# Small molecules identified in raw radish root with peel (Raphanus sativus)

Raw radish including its peel was extracted with ethanol and analysed by reversed-phase liquid chromatography with tandem mass spectrometry in positive ion mode. Compounds were named by matching fragmentation spectra to reference libraries, so many characteristic radish compounds such as glucosinolates may not be captured.

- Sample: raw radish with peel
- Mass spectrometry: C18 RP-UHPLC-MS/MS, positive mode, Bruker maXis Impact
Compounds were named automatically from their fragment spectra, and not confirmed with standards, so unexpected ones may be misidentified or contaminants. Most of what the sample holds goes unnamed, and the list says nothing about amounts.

- Arginine
- Histidine
- Phenylalanine
- Tryptophan
- Tyrosine

The identified compounds include free amino acids, among them the aromatic amino acids phenylalanine, tryptophan and tyrosine and the basic amino acids arginine and histidine.